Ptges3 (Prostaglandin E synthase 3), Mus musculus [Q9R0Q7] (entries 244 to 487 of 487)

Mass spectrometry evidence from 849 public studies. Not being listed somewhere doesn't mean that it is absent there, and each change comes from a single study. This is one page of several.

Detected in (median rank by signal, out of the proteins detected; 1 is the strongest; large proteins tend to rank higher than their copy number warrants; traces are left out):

* blood basophils — #930 of 3700 (1 study)
* small mesenteric artery — #500 of 1100 (1 study)
* soleus muscle — #1000 of 4200 (7 studies, 770 to 1600)
* heart — #930 of 3600 (33 studies, middle half 690 to 1200)
* muscle — #920 of 3500 (2 studies, 880 to 950)
* cortical projection neurons — #590 of 1400 (1 study)
* extensor digitorum longus muscle — #900 of 3400 (2 studies, 820 to 980)
* blood plasma — #680 of 1900 (2 studies, 440 to 920)
* middle cerebral artery — #510 of 1100 (1 study)
* RIL-175 cells — #680 of 1900 (1 study)
* rectus femoris muscle — #820 of 2700 (1 study)
* 1-cell embryo — #710 of 2000 (2 studies, 450 to 970)
* naive CD4+ T cells — #930 of 3500 (4 studies, 550 to 2400)
* heart left ventricle — #860 of 2900 (7 studies, 380 to 3100)
* colon epithelial cells — #1100 of 4700 (5 studies, 380 to 1800)
* distal colon — #1200 of 6000 (1 study)
* proximal colon — #1200 of 5900 (1 study)
* Y1 cells — #950 of 3400 (1 study)
* morula — #940 of 3300 (3 studies, 710 to 2200)
* gastrocnemius muscle — #860 of 2700 (5 studies, 810 to 1100)
* alveolar type 2 cells — #1000 of 3700 (1 study)
* right ventricle — #1200 of 4800 (4 studies, 360 to 1300)
* ventral tegmental area — #960 of 3200 (1 study)
* hepatocytes — #1100 of 3900 (5 studies, 170 to 1300)
* colonic mucus — #660 of 1500 (1 study)
* pancreas — #1500 of 7400 (2 studies, 1000 to 1900)
* tendon — #940 of 3000 (2 studies, 690 to 1200)
* small intestine epithelium — #1100 of 4200 (2 studies, 630 to 1600)
* synovial fluid — #780 of 2000 (1 study)
* large intestine — #1500 of 7300 (1 study)
* Renca cells — #550 of 920 (1 study)
* spermatocytes — #1500 of 7000 (1 study)
* B cells — #1400 of 6000 (3 studies, 810 to 2300)
* lymph node fibroblastic reticular cells — #960 of 2800 (1 study)
* cortical neurons (Mus musculus with West Nile virus) — #1300 of 4800 (1 study)
* kidney (Mus musculus with Mouse kidney parvovirus) — #840 of 2100 (1 study)
* Purkinje cells — #940 of 2600 (1 study)
* liver-recruited macrophages — #1300 of 4600 (1 study)
* immortalized macrophages — #1100 of 3400 (2 studies, 810 to 1400)
* LM3 cells — #1400 of 5800 (1 study)
* Th2 cells — #1600 of 7200 (2 studies, 1400 to 1800)
* tibialis anterior muscle — #840 of 2000 (3 studies, 750 to 1200)
* flexor digitorum brevis muscle — #780 of 1700 (1 study)
* kidney tubules — #1500 of 6100 (2 studies, 1100 to 1900)
* quadriceps muscle — #1100 of 3100 (3 studies, 860 to 1300)
* type II pneumocytes — #790 of 1600 (1 study)
* cortical astrocytes — #1200 of 3900 (2 studies, 320 to 2100)
* cardiomyocytes — #1200 of 3900 (2 studies, 1000 to 1500)
* reticulocytes — #900 of 2000 (1 study)
* urine — #920 of 2000 (1 study)
* superior mesenteric artery — #1000 of 2400 (1 study)
* MH22a cells — #1700 of 6300 (1 study)
* mixed forebrain culture — #1200 of 3300 (1 study)
* liver endothelial cells — #1300 of 4100 (1 study)
* nucleus pulposus — #1400 of 4300 (1 study)
* gastric epithelial cells — #1500 of 4400 (1 study)
* ML-1 cells — #1900 of 7000 (1 study)
* lens fiber cells — #1100 of 2300 (1 study)
* EpH4 cells — #960 of 1800 (1 study)
* cultured hippocampal neurons — #1500 of 4400 (1 study)
* trachea — #830 of 1300 (1 study)
* bronchoalveolar lavage fluid — #1000 of 1900 (2 studies, 470 to 1600)
* dentate gyrus — #1400 of 3800 (2 studies, 420 to 2500)
* N9 microglia — #1900 of 6300 (1 study)
* KP-1 cells — #1400 of 3600 (1 study)
* cerebrospinal fluid — #1100 of 1900 (3 studies, 810 to 1100)
* pulmonary artery smooth muscle cells — #1200 of 2200 (1 study)
* diaphragm — #2000 of 6100 (1 study)
* activated CD4+ T cells — #1700 of 4600 (2 studies, 1500 to 1900)
* lacrimal gland — #980 of 1500 (1 study)
* cortical cultures — #1700 of 4200 (1 study)
* alveolar macrophages — #1700 of 4000 (1 study)
* forepaw — #1600 of 3500 (1 study)
* sperm — #1800 of 4200 (3 studies, 1200 to 1800)
* Th17 cells — #1800 of 4600 (2 studies, 1700 to 2000)
* late 1-cell embryo — #2000 of 5200 (2 studies, 1100 to 2900)
* gonadal adipose tissue — #2300 of 6400 (1 study)
* Pfa1 cells — #1900 of 4100 (1 study)
* triceps brachii muscle — #1300 of 2000 (1 study)
* cortical cultures (Mus musculus with Human alphaherpesvirus 1) — #1900 of 4100 (1 study)
* adipose tissue — #2400 of 6500 (1 study)
* colon epithelium (Mus musculus with Citrobacter rodentium) — #2400 of 6300 (1 study)
* back skin — #2100 of 3600 (1 study)
* 8-cell embryo — #2400 of 3900 (2 studies, 1300 to 3400)

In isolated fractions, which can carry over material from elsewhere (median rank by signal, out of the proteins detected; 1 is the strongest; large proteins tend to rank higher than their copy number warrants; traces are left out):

* mesothelial cells, cytosol — #31 of 4200 (1 study)
* brain microvessels, microvascular fragments — #94 of 9100 (1 study)
* small intestinal epithelial cells, cytosol — #110 of 4900 (1 study)
* cortical neuron soma, soma — #200 of 5800 (1 study)
* kidney, nuclear extract — #220 of 7200 (1 study)
* lung, nuclear extract — #220 of 7400 (1 study)
* cortical neuron neurites, neurites — #200 of 4500 (1 study)
* C2C12 cells, cytoplasm — #260 of 6900 (1 study)
* hepatic stellate cells, cytosol — #190 of 3100 (1 study)
* frontal cortex, synaptosomes — #200 of 3000 (1 study)
* hippocampus, soluble fraction — #150 of 1500 (1 study)
* embryonic stem cells, cytosol — #240 of 3300 (1 study)
* stem cells, chromatin — #280 of 4300 (1 study)
* MIN6 cells, extracellular vesicles — #160 of 1100 (1 study)
* RAW264.7 cells, extracellular vesicles — #150 of 930 (1 study)
* mesothelial cells, membranes — #400 of 6000 (1 study)
* liver, nuclear extract — #420 of 6500 (1 study)
* E0771 LM2 cells, plasma membrane — #320 of 3300 (1 study)
* cerebral cortex, cytosol — #520 of 8200 (1 study)
* hippocampus, cytosol — #550 of 7800 (1 study)
* cancer-associated fibroblasts, culture medium — #370 of 3400 (1 study)
* bone marrow neutrophils, neutrophil extracellular traps — #440 of 4600 (1 study)
* brain, RNA-bound proteins (XRNAX) — #170 of 670 (1 study)
* cortical neurons, membranes — #310 of 2100 (1 study)
* liver, cytoplasm — #580 of 6600 (1 study)
* hepatocytes, culture medium — #260 of 1400 (1 study)
* MC38 cells, culture medium — #320 of 1800 (1 study)
* astrocytes, culture medium — #450 of 3400 (1 study)
* embryonic fibroblasts, cytoplasm — #350 of 2000 (1 study)
* 9091 pancreatic cancer cells, culture medium — #420 of 2700 (1 study)
* epiblast stem cells, chromatin — #510 of 4000 (1 study)
* pancreatic cancer cells, culture medium — #430 of 2800 (1 study)
* cytotoxic T cells, culture medium — #260 of 1000 (1 study)
* cultured cancer cell lines, extracellular vesicles — #300 of 1400 (1 study)
* induced regulatory T cells, cell surface — #410 of 2400 (1 study)
* gonadal white adipocytes, culture medium — #700 of 6900 (1 study)
* retina outer nuclear layer, outer nuclear layer — #480 of 3200 (1 study)
* Neuro-2a cells, soluble fraction — #300 of 1300 (1 study)
* 8661 pancreatic cancer cells, culture medium — #440 of 2600 (1 study)
* retina photoreceptor segments, photoreceptor segments — #480 of 3000 (1 study)
* brain and spinal cord, myelin — #580 of 4400 (1 study)
* inferior colliculus, synaptosome-enriched P2 fraction — #630 of 4700 (1 study)
* bone marrow-derived macrophages, culture medium — #330 of 1200 (1 study)
* lung, extracellular vesicles — #500 of 2600 (1 study)
* embryonic stem cells, nucleus — #720 of 5400 (2 studies, 290 to 1200)
* fibroblasts, culture medium — #440 of 1900 (2 studies, 420 to 450)
* small intestinal epithelial cells, membranes — #800 of 6400 (1 study)
* bone marrow neutrophils, neutrophil extracellular traps (Mus musculus with SFTS virus) — #650 of 4200 (1 study)
* hippocampus, synaptosomes — #720 of 5000 (3 studies, 460 to 1200)
* pluripotent stem cells, chromatin — #760 of 5600 (1 study)
* iKras PDAC cells, OOPS organic phase — #520 of 2600 (1 study)
* embryonic stem cells, chromatin — #590 of 3400 (4 studies, 390 to 780)
* primary hepatocytes, culture medium — #640 of 2900 (1 study)
* brain endothelial cells, culture medium — #550 of 2000 (1 study)
* T-cell blasts, exosomes — #740 of 3500 (1 study)
* bone marrow, membranes — #1200 of 8500 (1 study)
* cerebral cortex, synaptosomes — #1200 of 8100 (1 study)
* early differentiated embryonic stem cells, chromatin — #840 of 4200 (1 study)
* bone marrow, cytoplasm — #1100 of 7300 (1 study)
* lung, soluble fraction — #570 of 1900 (1 study)
* brain, extracellular vesicles — #810 of 3700 (1 study)
* liver, extracellular matrix — #720 of 2800 (1 study)
* embryonic stem cells, nuclear extract — #710 of 2700 (1 study)
* MH-S cells, extracellular vesicles — #910 of 4300 (1 study)
* GT1-7 cells, light organelle pellet — #840 of 3500 (1 study)
* striatum, synaptosomes — #1300 of 7800 (1 study)
* brain endothelial cells, extracellular vesicles — #1000 of 4900 (1 study)
* embryonic fibroblasts, membranes — #910 of 3700 (1 study)
* brain, nucleus — #840 of 3100 (1 study)
* synaptosomes — #840 of 3000 (1 study)
* GT1-7 cells, mitochondria — #910 of 3400 (1 study)
* brain, pericentric heterochromatin — #830 of 2800 (1 study)
* dermal microvascular endothelial cells, extracellular vesicles — #900 of 3300 (1 study)
* liver, membranes — #920 of 3500 (1 study)
* T-cell blasts, T-cell immunological synaptosomes — #930 of 3300 (1 study)
* primary myoblasts, cytoplasm — #1000 of 3800 (1 study)
* brain, synaptoneurosomes — #1200 of 4300 (1 study)

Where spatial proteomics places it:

* cytosol — E14TG2a cells, RAW264.7 cells

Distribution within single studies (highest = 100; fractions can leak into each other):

* germinal vesicle oocytes 100, metaphase II oocytes 71, 1-cell embryo 29, blastocyst 26, down to morula 17
* thymus 100, spleen 67, lung 36, kidney 16
* MII oocytes 100, late 1-cell embryo 35, late 2-cell embryo 7
* MII oocytes 100, late 1-cell embryo 82, blastocyst 71, morula 39, down to 4-cell embryo 10
* BV-2 cells 100, microglia 96, cultured microglia 33
* small intestine 100, kidney 86, bone marrow 50, spleen 49, down to gonadal adipose tissue 24
* paw skin 100, dorsal root ganglion 59, dorsal spinal cord 42, sciatic nerve 34
* fractions of neural stem cells: cytosol 100, whole 49, nucleus 11
* fractions of 4T1 cells: small extracellular vesicles 100, large extracellular vesicles 67, blebbisomes 48, 2800 g pellet 26, down to motile vesicles 25

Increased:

* LPS + IL-4 stimulation vs naive, in primary B cells from mouse lymph nodes, activated in culture: 3.6× (n=3)
* LPS and IL-4 (24 h) vs naive, in CD19+ B cells sorted from lymph nodes of adult C57BL/6 mice: 1.8× (n=3)
* anti-IgM (40 h) vs naive, in B cells purified from lymph nodes of adult C57BL/6 mice: 1.7× (n=3)
* anti-IgM + anti-CD40 (40 h) vs naive, in B cells purified from lymph nodes of adult C57BL/6 mice: 1.7× (n=3)
* anti-IgM + anti-CD40 + IL-4 (40 h) vs naive, in B cells purified from lymph nodes of adult C57BL/6 mice: 1.6× (n=3)
* day 3 vs day 0 of reprogramming, CYLD-deficient, in mouse embryonic fibroblasts and early iPSC colonies during reprogramming with Yamanaka factors: 1.6× (n=3)
* MG132 (9 h) vs untreated (9 h), in cultured early preimplantation embryos of mice: 2.3× (n=2)
* 8 weeks high-fat diet vs 8 weeks regular chow, in epididymal visceral white adipose tissue of mice: quantified only in HFD 8 wk (n=5)
* 4 weeks high-fat diet then 4 weeks chow vs 8 weeks regular chow, in epididymal visceral white adipose tissue of mice: quantified only in HFD then chow (n=5)
* RDEB vs wild type, 3-4 weeks old, in forepaws of mice: 2.6× (n=3)
* heterozygous Chchd10 mutant knock-in vs wild type, in heart tissue of mice: 1.7× (n=4)
* aged (24 months) vs young (2 months), in decellularized extracellular matrix of heart tissue from mice: 1.4× (n=3)
* high-fat diet-induced obesity vs chow-fed control, in inguinal white adipose tissue of adult male C57BL/6J mice: 1.8× (n=5)
* MYC-driven hepatocellular carcinoma (MYC on) vs normal liver (MYC off), in liver of LAP-tTA/tetO-MYC mice: 2.9× (n=9)
* morula vs 8-cell embryo, in mouse oocytes and preimplantation embryos: 2.1× (n=3)
* Pkp2 conditional knockout vs control, in right ventricle of mice: 1.5× (n=5)
* Stat3 S727 mutant vs wild type, in in vitro differentiated Th17 T cells from mouse: 2× (n=4)
* proximal tubule megalin deletion vs Cre-negative control, before cardiac arrest and CPR, in 24 h urine collections from adult LRP2(fl/fl);apoE-Cre mice: 4.4× (n=2)

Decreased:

* blastocyst vs full-grown oocyte, in blastocysts from C57BL/6J female x PWK/PhJ male mice, cultured in vitro from 8-cell embryos vs full-grown oocytes of C57BL/6J female mice: 1.5× (n=2)
* Compound 27 Elovl1 inhibitor (7 days) vs vehicle, in membrane fraction of bone marrow cells from INR leukemic mice co-cultured with bone marrow endothelial cells: 2× (n=3)
* DSS colitis day 80 vs healthy, in decellularized extracellular matrix of colon from mice: 2.6× (n=5)
* wild-type C. rodentium-attached cells (6 dpi) vs uninfected, in EpCAM+ colonic epithelial cells sorted from distal colon of C57BL/6 mice: 2.3× (n=3)
* CRM12 C. rodentium-attached cells (6 dpi) vs uninfected, in EpCAM+ colonic epithelial cells sorted from distal colon of C57BL/6 mice: 2.6× (n=3)
* C. rodentium-attached vs non-attached cells, wild-type infection at 6 dpi, in EpCAM+ colonic epithelial cells sorted from distal colon of C57BL/6 mice: 2× (n=3)
* C. rodentium-attached vs non-attached cells, CRM12 infection at 6 dpi, in EpCAM+ colonic epithelial cells sorted from distal colon of C57BL/6 mice: 2.1× (n=3)
* cycloheximide (9 h) vs untreated (9 h), in cultured early preimplantation embryos of mice: 4× (n=2)
* untreated culture for 12 h vs 0 h, in cultured early preimplantation embryos of mice: 4.4× (n=2)
* day 4 neutrophils vs day 0 progenitors, control cells, in neutrophils differentiated from mouse Hoxb8 cells for 4 days vs mouse Hoxb8 cell-derived progenitors, before differentiation: 1.6× (n=3)
* late 1-cell embryos vs MII oocytes, in late 1-cell embryos of B6D2F1 mice vs metaphase II oocytes of B6D2F1 mice: 2.8× (n=2)
* late 2-cell embryos vs late 1-cell embryos, in late 2-cell embryos of B6D2F1 mice vs late 1-cell embryos of B6D2F1 mice: 4.7× (n=2)
* late 2-cell embryo vs late 1-cell embryo, in mouse oocytes and preimplantation embryos: 6.9× (n=3)
* postnatal day 30 vs postnatal day 1, wild type, in whole lenses of postnatal day 30 C57BL/6J mice vs whole lenses of postnatal day 1 C57BL/6J mice: 1.8× (n=3)
* DEN-induced tumor vs saline-treated liver, in mitochondria isolated from liver of adult C3H/HeJ mice: 2× (n=8)
* 32 °C vs 37 °C, both in 350 mOsm/l medium, in quiescent primary lung fibroblasts from mice, grown to confluence in culture: 1.4× (n=2)
* 24 h 2D culture of primary hepatocytes vs whole liver, in primary hepatocytes isolated from liver of adult male C57BL/6NTac mice and 2D-cultured vs liver of adult male C57BL/6NTac mice: 2.3× (n=8)
* NHWD870 (4 mg/kg, 3 weeks) vs untreated, in testis of six-week-old male C57 mice: 1.4× (n=3)
* exercise training vs sedentary, in triceps muscle of mice: 3.7× (n=5)

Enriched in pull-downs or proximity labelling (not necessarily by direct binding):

* ATG7(2) pull-down vs empty vector pull-down, in anti-FLAG pull-downs from Atg7 knockout mouse embryonic fibroblasts: 2× (n=3)
* Morc3-3xFLAG pull-down vs untagged control pull-down, in anti-FLAG pull-downs from crosslinked chromatin of mouse embryonic stem cells: quantified only in Morc3-FLAG (n=3)
* APEX2-CCNF biotinylation with biotin-phenol vs without biotin-phenol, in streptavidin pull-downs from mouse N2a cells stably expressing myc-APEX2-CCNF: 4.9× (n=3)
* APEX2 labeling vs APEX2-negative control, in streptavidin pull-downs from ventral midbrain of adult mice with APEX2 expressed in dopaminergic neurons: quantified only in VM APEX2 (n=4)

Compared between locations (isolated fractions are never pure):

* MoVes vs small EVs, in extracellular vesicles from mouse 4T1 breast cancer cells: 3.6× lower (n=3)
* MoVes vs large EVs, in extracellular vesicles from mouse 4T1 breast cancer cells: 3.1× lower (n=3)
* brain capillary fraction vs whole brain lysate, in Mus musculus: 6.6× lower (n=4)
* kidney vs liver, ZT4, in Mus musculus nuclear extract: 2× higher (n=3)
* kidney vs liver, ZT7, in Mus musculus nuclear extract: 1.6× higher (n=3)
* left atrium vs left ventricle, in heart tissue of mice: 1.6× higher (n=3)
* Lgr5-high cells vs Lgr5-low cells, in Mus musculus: 1.6× higher (n=12)
* liver vs brain, in Mus musculus: 1.5× higher (n=2)
* lung vs kidney, in Mus musculus: 2× higher (n=3)
* lung vs liver, ZT7, in Mus musculus nuclear extract: 1.7× higher (n=3)
* nucleus vs whole cell input, in mouse neural stem cells: 4.4× lower (n=4)
* nucleus vs cytosol, in mouse neural stem cells: 8.9× lower (n=4)
* right atrium vs right ventricle, in heart tissue of mice: 1.7× higher (n=3)
* epithelial cell-enriched fraction vs whole jejunum tissue, in Mus musculus: 1.7× lower (n=9)
* TIS vs parental cell lysate, in Mus musculus T-cell blasts: 2× lower (n=3)
* exosomes vs parental cell lysate, in Mus musculus T-cell blasts: 1.6× lower (n=3)
* TIS vs parental cell lysate, in Mus musculus T-cell blasts: 2.4× lower (n=3)

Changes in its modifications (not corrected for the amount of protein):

* S113 phosphorylation (Q9R0Q7): chronic insulin vs untreated, both insulin-stimulated, in mouse 3T3-L1 adipocytes differentiated in culture: 1.9× higher (n=4)
* S113 phosphorylation (Q9R0Q7): dexamethasone vs untreated, both unstimulated, in mouse 3T3-L1 adipocytes differentiated in culture: 1.8× higher (n=4)
* S148 phosphorylation (Q9R0Q7): day 3 vs day 1 after plating, Erk1 R84H, in mouse NIH3T3 cell clones stably expressing human Erk1: 2.6× higher (n=3)
* S151 phosphorylation (Q9R0Q7): long-acting glucagon analogue vs vehicle, chow diet, in liver of mice: 3.6× higher (n=4)
* S151 phosphorylation (Q9R0Q7): day 3 vs day 1 after plating, Erk1 R84H, in mouse NIH3T3 cell clones stably expressing human Erk1: 2.1× higher (n=3)
* S44 phosphorylation (Q9R0Q7): JAK2 V617F vs wild-type JAK2, both untreated, in mouse Ba/F3 pro-B cells expressing JAK2: 1.7× higher (n=4)
* S44 phosphorylation (Q9R0Q7): EPO vs untreated, wild-type JAK2, in mouse Ba/F3 pro-B cells expressing JAK2: 2.3× higher (n=4)
* S44 phosphorylation (Q9R0Q7): ruxolitinib and EPO vs EPO alone, wild-type JAK2, in mouse Ba/F3 pro-B cells expressing JAK2: 1.8× lower (n=4)
* S5 phosphorylation (Q15185): 4OHT induction of cRAF-ErT2 (2 h) vs non-induced, both with DMSO, in Erk1-knockout, Erk2-null mouse embryonic stem cells expressing analogue-sensitive Erk2 Q103A and inducible cRAF-ErT2: 2.7× higher (n=3)
* S5 phosphorylation (Q15185): 1-NM-PP1 vs DMSO pretreatment, both with 4OHT induction, in Erk1-knockout, Erk2-null mouse embryonic stem cells expressing analogue-sensitive Erk2 Q103A and inducible cRAF-ErT2: 2.7× lower (n=3)
* S5 phosphorylation (Q9R0Q7): 32 °C vs 37 °C, both in 350 mOsm/l medium, in quiescent primary lung fibroblasts from mice, grown to confluence in culture: 2.3× lower (n=2)
* S64 phosphorylation (Q9R0Q7): 32 °C vs 37 °C, both in 350 mOsm/l medium, in quiescent primary lung fibroblasts from mice, grown to confluence in culture: 2.4× lower (n=2)
* S85 phosphorylation (Q9R0Q7): pilocarpine-induced status epilepticus vs mock treatment, both 4 h after, diazepam given to both, in hippocampus of adult male C57BL/6N mice: 1.3× higher (n=4)
* S85 phosphorylation (Q9R0Q7): 32 °C vs 37 °C, both in 350 mOsm/l medium, in quiescent primary lung fibroblasts from mice, grown to confluence in culture: 4.1× lower (n=2)